Title: Nurim (NRM), Homo sapiens (entries 1 to 221 of 443)

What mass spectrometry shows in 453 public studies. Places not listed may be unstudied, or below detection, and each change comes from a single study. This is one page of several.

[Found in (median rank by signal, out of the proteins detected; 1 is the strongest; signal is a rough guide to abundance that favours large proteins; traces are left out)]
temporal artery	no. 300 of 4200 (1 study)
occipital artery	no. 470 of 4200 (1 study)
skin tumor	no. 650 of 6500 (1 study)
vertebra bone marrow	no. 790 of 5400 (1 study)
pelvis bone marrow	no. 800 of 5500 (1 study)
Merkel cell carcinoma xenograft tumor (Homo sapiens with Mus musculus)	no. 1500 of 11000 (1 study)
skull bone marrow	no. 1000 of 4300 (1 study)
HSMM-C3 cells	no. 1100 of 4100 (1 study)
neural stem cells	no. 1600 of 8400 (2 studies, 1200 to 2000)
cultured adipocytes	no. 1400 of 6000 (1 study)
thoracic aorta	no. 1500 of 6800 (1 study)
CD4+ CAR-T cells	no. 1400 of 5100 (1 study)
cerebral organoids	no. 1700 of 7500 (3 studies, 1600 to 4900)
neural progenitor cells	no. 1600 of 6500 (2 studies, 1600 to 1700)
BE(2)-C cells	no. 1800 of 7400 (1 study)
skin	no. 1400 of 4200 (6 studies, 500 to 2200)
monocytes (Homo sapiens with Zika virus)	no. 1200 of 2800 (1 study)
CD8+ CAR-T cells	no. 1800 of 6400 (1 study)
AML cells	no. 1600 of 5400 (2 studies, 1400 to 1800)
RH36 cells	no. 1500 of 4300 (1 study)
amnion	no. 1100 of 2100 (1 study)
epidermis	no. 1200 of 2400 (2 studies, 760 to 1500)
OV231 cells	no. 2000 of 7200 (1 study)
iPSC-derived neurons	no. 1900 of 6900 (5 studies, 750 to 4100)
pelvis	no. 1700 of 5400 (1 study)
fibroblasts	no. 1600 of 4700 (3 studies, 1500 to 1900)
T cells	no. 1500 of 4000 (3 studies, 1500 to 2300)
craniopharyngioma	no. 1400 of 3600 (1 study)
CD8+ T cells	no. 1300 of 2900 (1 study)
RD cells	no. 2100 of 7700 (2 studies, 2000 to 2200)
lentoid bodies	no. 2300 of 8700 (1 study)
MV4-11 cells	no. 2100 of 7400 (3 studies, 1800 to 3600)
PEO1 cells	no. 2000 of 6300 (1 study)
H441 cells	no. 2200 of 7700 (2 studies, 1700 to 2700)
hESC-derived organoids	no. 2100 of 7200 (1 study)
CD4+ T cells	no. 2200 of 7700 (2 studies, 1200 to 3200)
prostate cancer organoids	no. 2200 of 7100 (1 study)
MKL-1 cells (Homo sapiens with Merkel cell polyomavirus)	no. 1600 of 3900 (1 study)
proximal tubular epithelial cells	no. 2100 of 6400 (1 study)
skull	no. 1700 of 4200 (2 studies, 1200 to 2200)
H460 cells	no. 2200 of 6500 (1 study)
jejunal mucosa	no. 2200 of 6400 (1 study)
jejunal enteroids	no. 2200 of 6700 (1 study)
pheochromocytoma cells	no. 1600 of 3600 (1 study)
liver sinusoidal endothelial cells	no. 2200 of 6800 (1 study)
bile duct	no. 1800 of 4600 (1 study)
blood neutrophils	no. 1700 of 3900 (8 studies, middle half 1400 to 1800)
D283 Med cells	no. 2700 of 9600 (1 study)
NCI-H660 cells	no. 2700 of 9500 (1 study)
glioma stem cells	no. 2300 of 7000 (3 studies, 2100 to 3300)
trophectoderm-like cells	no. 2600 of 8600 (1 study)
breast	no. 2400 of 7300 (1 study)
OVCAR-3 cells	no. 2600 of 8700 (2 studies, 2300 to 2900)
dermal fibroblasts	no. 2300 of 6400 (3 studies, 2000 to 2600)
ventricular zone	no. 1500 of 2600 (1 study)
NCI-H2030 cells	no. 2300 of 6200 (1 study)
astrocytes	no. 2200 of 5600 (1 study)
AML blasts	no. 2200 of 5800 (2 studies, 1800 to 2600)
HFF-1 cells	no. 2100 of 5400 (3 studies, 1700 to 3100)
kidney organoids	no. 1900 of 4200 (1 study)
A2780 cells	no. 2300 of 6300 (2 studies, 2200 to 2400)
transplanted colon organoids	no. 2000 of 4700 (1 study)
HepG2 cells	no. 2600 of 7800 (11 studies, middle half 2400 to 3800)
SK-MEL-147 cells	no. 2600 of 8000 (1 study)
LS174T cells	no. 2300 of 6000 (1 study)
KGN cells	no. 1900 of 4200 (2 studies, 1500 to 2300)
articular chondrocytes	no. 2500 of 7200 (1 study)
iPSC-derived cardiomyocytes	no. 2800 of 8800 (2 studies, 2100 to 3500)
neuroepithelial stem cells	no. 1700 of 3200 (1 study)
LPS141 cells	no. 2400 of 6600 (1 study)
umbilical vein endothelial cells	no. 2300 of 5600 (2 studies, 1800 to 2700)
subcutaneous adipose tissue	no. 2100 of 4800 (2 studies, 950 to 3300)
iPSC-derived astrocytes	no. 2600 of 6900 (3 studies, 1800 to 4200)
iPSC-derived astrocytes (Homo sapiens with JC polyomavirus)	no. 2700 of 7600 (1 study)
mesenchymal stem cells	no. 1600 of 2700 (1 study)
DU145 cells	no. 2400 of 6000 (1 study)
bone marrow	no. 1900 of 3800 (2 studies, 1100 to 2700)
U2OS cells	no. 2600 of 7100 (6 studies, 2200 to 4000)
intermediate monocytes	no. 2000 of 4100 (1 study)
IMR-90 cells	no. 2700 of 7500 (1 study)
pluripotent stem cells	no. 2400 of 5600 (1 study)
KURAMOCHI cells	no. 2300 of 5100 (1 study)
vertebra	no. 2400 of 5700 (1 study)
A431 cells	no. 2800 of 7900 (3 studies, 2100 to 4500)
skeletal muscle	no. 1900 of 3600 (4 studies, 930 to 2800)
placenta barrier model	no. 2700 of 7000 (1 study)
mobilized peripheral blood CD34+ cells	no. 2900 of 8300 (1 study)
medulloblastoma	no. 2800 of 7700 (2 studies, 2500 to 3200)
exocrine pancreas	no. 2700 of 6700 (1 study)
induced neurons	no. 2800 of 7600 (3 studies, 2300 to 3000)
Jurkat cells	no. 2800 of 7500 (6 studies, 2400 to 4000)
MAST109 cells	no. 3000 of 8700 (1 study)
telencephalic organoids	no. 2500 of 5900 (1 study)
IGROV1 cells	no. 2400 of 5200 (1 study)
regulatory T cells	no. 1800 of 3100 (1 study)
Flp-In T-REx 293 cells	no. 3000 of 8300 (1 study)
leukemic stem/progenitor cells	no. 2900 of 7800 (1 study)
KYSE-270 cells	no. 3000 of 8300 (1 study)
K562 cells	no. 2900 of 7500 (8 studies, middle half 2600 to 3500)
astrocytes (Homo sapiens with Human immunodeficiency virus 1 with Severe acute respiratory syndrome coronavirus 2)	no. 2500 of 5600 (1 study)
LX-2 cells	no. 2800 of 7300 (2 studies, 2100 to 3600)
astrocytes (Homo sapiens with Severe acute respiratory syndrome coronavirus 2)	no. 2500 of 5600 (1 study)
HD-MB03 cells	no. 2200 of 4300 (2 studies, 2000 to 2400)
endothelial colony forming cells	no. 3100 of 8300 (1 study)
brain microvascular endothelial cells	no. 2300 of 4500 (4 studies, 2200 to 3900)
peripheral blood leukocytes	no. 2100 of 4100 (1 study)
AC16 cells	no. 2700 of 6500 (2 studies, 2500 to 2900)
bladder cancer cell lines	no. 2400 of 4900 (1 study)
liver metastasis	no. 2800 of 7000 (1 study)
T47D cells	no. 2600 of 5900 (1 study)
WaGa cells (Homo sapiens with Merkel cell polyomavirus)	no. 2200 of 4200 (1 study)
amniotic fluid cells	no. 1800 of 2700 (1 study)
HK-2 cells	no. 2300 of 4600 (2 studies, 1600 to 3000)
blood	no. 2000 of 3400 (1 study)
diffuse intrinsic pontine glioma cells	no. 2000 of 3300 (1 study)
HUVEC	no. 3200 of 8500 (3 studies, 3100 to 3500)
ovarian tumor	no. 3000 of 7700 (2 studies, 2200 to 3900)
HT-29 cells	no. 3300 of 9100 (3 studies, 1800 to 3300)
double-positive cells	no. 2600 of 5800 (1 study)
KCNR cells	no. 3300 of 8700 (1 study)
synovial membrane	no. 2900 of 7000 (1 study)
CaOV3 cells	no. 2500 of 5000 (1 study)
rectal cancer	no. 2200 of 4000 (1 study)
CD34+ bone marrow cells	no. 2300 of 4100 (1 study)
medulloblastoma tumor	no. 3200 of 8300 (1 study)
PeTa cells	no. 2200 of 3700 (1 study)
HEK293 cells	no. 3000 of 7100 (22 studies, middle half 2600 to 4100)
hepatocyte-like cells	no. 2100 of 3300 (1 study)
pancreatic islets	no. 3000 of 6900 (1 study)
HEL cells	no. 2700 of 5500 (1 study)
glioblastoma cells	no. 3000 of 6800 (2 studies, 1500 to 4500)
induced pluripotent stem cells	no. 3200 of 7900 (10 studies, middle half 2400 to 3900)
SK-MEL-2 cells	no. 2900 of 6600 (1 study)
pancreatic duct-like organoids	no. 2400 of 4200 (1 study)
MDA-MB-231 cells	no. 2600 of 5100 (15 studies, middle half 2300 to 3300)
neurons	no. 2800 of 5800 (1 study)
HEK293T cells	no. 3100 of 7400 (11 studies, middle half 2700 to 4100)
differentiated neurons	no. 2100 of 3200 (1 study)
HAP1 cells	no. 3100 of 7100 (8 studies, middle half 2700 to 4200)
cultured cancer cells	no. 3300 of 8300 (1 study)
monocyte-derived macrophages	no. 2800 of 5800 (3 studies, 2700 to 2900)
HT-1080 cells	no. 3300 of 8200 (3 studies, 2300 to 3800)
SU.86.86 cells	no. 3300 of 7900 (1 study)
pericytes	no. 3000 of 6500 (1 study)
Mast97 cells	no. 3500 of 8700 (1 study)
intestinal organoid monolayers (Homo sapiens with microbial community)	no. 3000 of 6300 (1 study)
myotubes	no. 2600 of 4800 (1 study)
bone marrow mesenchymal stromal cells	no. 2600 of 4800 (2 studies, 1500 to 3800)
skin fibroblasts	no. 2700 of 5000 (2 studies, 1600 to 3800)
PNT1A cells	no. 2800 of 5300 (1 study)
giant cell tumor of bone cells	no. 3200 of 7000 (1 study)
pancreas	no. 3000 of 6300 (2 studies, 2100 to 3900)
iPSC-derived podocytes	no. 2200 of 3400 (1 study)
ARPE-19 cells	no. 3100 of 6600 (2 studies, 1900 to 4300)
DLD-1 cells	no. 3600 of 8900 (3 studies, 2500 to 3800)
SK-OV-3 cells	no. 2700 of 4900 (2 studies, 2500 to 2900)
SH-SY5Y cells	no. 3500 of 8400 (9 studies, middle half 2700 to 4100)
iPSC-derived dopaminergic neurons	no. 3600 of 8800 (1 study)
MCF-7 cells	no. 3400 of 7800 (7 studies, 1800 to 6000)
heart	no. 2600 of 4300 (2 studies, 2500 to 2600)
RPE-1 cells	no. 2600 of 4600 (1 study)
MCF10A cells	no. 3300 of 7200 (3 studies, 3200 to 4000)
neutrophils	no. 2800 of 5000 (1 study)
colon organoids	no. 3400 of 7500 (1 study)
ES-2 cells	no. 2700 of 4800 (1 study)
NCI-H1975 cells	no. 3500 of 7900 (1 study)
femoral artery	no. 2400 of 3600 (1 study)
cardiac microtissue	no. 2300 of 3300 (1 study)
NBL-S cells	no. 2500 of 3900 (1 study)
A549 cells	no. 3500 of 7800 (4 studies, 2400 to 4800)
Huh7 cells (Homo sapiens with Severe acute respiratory syndrome coronavirus 2)	no. 3400 of 7600 (1 study)
DKFZ-BT66 cells	no. 3000 of 5700 (1 study)
Calu-3 cells	no. 3400 of 7400 (2 studies, 3300 to 3500)
293T cells	no. 3500 of 7600 (1 study)
cervical squamous cell carcinoma cells	no. 3200 of 6300 (1 study)
head and neck squamous cell carcinoma tumor	no. 3800 of 9200 (1 study)
olfactory mucosa	no. 2300 of 3300 (1 study)
TT cells	no. 3600 of 8100 (1 study)
embryonic stem cells	no. 3600 of 8100 (4 studies, 2500 to 5100)
T-REx-293 cells	no. 3400 of 7100 (2 studies, 3200 to 3600)
293T cells (Homo sapiens with Severe acute respiratory syndrome coronavirus 2)	no. 3500 of 7600 (1 study)
A673 cells	no. 3200 of 6300 (1 study)
iPSC-derived cardioids	no. 2700 of 4600 (1 study)
OE33 cells	no. 3000 of 5500 (1 study)
N/TERT-1 keratinocytes	no. 3400 of 6900 (1 study)
MIA PaCa-2 cells	no. 3400 of 7000 (3 studies, 2500 to 4700)
COR-L24 cells	no. 3700 of 8500 (1 study)
LGG275 astrocytoma cells	no. 3000 of 5300 (1 study)
PC-3 cells	no. 3500 of 7200 (4 studies, 2900 to 3800)
SUM159PT cells	no. 3000 of 5400 (2 studies, 2600 to 3500)
MUTZ-3 cells	no. 2700 of 4200 (1 study)
iPSC-derived macrophages	no. 4000 of 9100 (1 study)
brain endothelial cells	no. 3800 of 8500 (1 study)
enteroids	no. 3300 of 6300 (1 study)
Huh7 cells	no. 3600 of 7500 (8 studies, middle half 3300 to 4200)
aortic endothelial cells	no. 3900 of 8600 (1 study)
kidney endothelial cells	no. 3900 of 8500 (1 study)
jejunal enterocytes	no. 3300 of 6200 (1 study)
cardiac organoids	no. 3000 of 5000 (2 studies, 1900 to 4000)
osteoblasts	no. 3500 of 7100 (1 study)
Huh7 cells (Homo sapiens with MERS coronavirus)	no. 3500 of 6900 (1 study)
THP-1 cells	no. 3300 of 6100 (4 studies, 2800 to 3900)
organotypic epidermis	no. 3400 of 6700 (1 study)
myocardium	no. 3300 of 6000 (1 study)
kidney cortex	no. 3300 of 6200 (1 study)
Calu-3 cells (Homo sapiens with Severe acute respiratory syndrome coronavirus 2)	no. 3700 of 7500 (2 studies, 3500 to 3800)
interventricular septum	no. 3100 of 5400 (1 study)
hepatic stellate cells	no. 3400 of 6400 (1 study)
EBC-1 cells	no. 3600 of 7100 (1 study)
aortic valve	no. 2600 of 3800 (1 study)
HaCaT cells	no. 4100 of 9000 (2 studies, 3200 to 4900)
pancreatic cancer cells	no. 3300 of 5900 (2 studies, 2500 to 4100)
HMy2.C1R cells	no. 3800 of 7700 (1 study)
MEG-01 cells	no. 3700 of 7400 (1 study)
exocrine pancreas parenchyma	no. 3300 of 5900 (1 study)
22Rv1 cells	no. 3200 of 5600 (4 studies, 2400 to 3400)
PSN1 cells	no. 4100 of 8900 (1 study)
lung tumor	no. 3600 of 6800 (2 studies, 3500 to 3600)
OVCAR-8 cells	no. 3400 of 6000 (1 study)
U-87 MG cells	no. 3700 of 7400 (3 studies, 1600 to 5100)
osteosarcoma cells	no. 3700 of 7100 (1 study)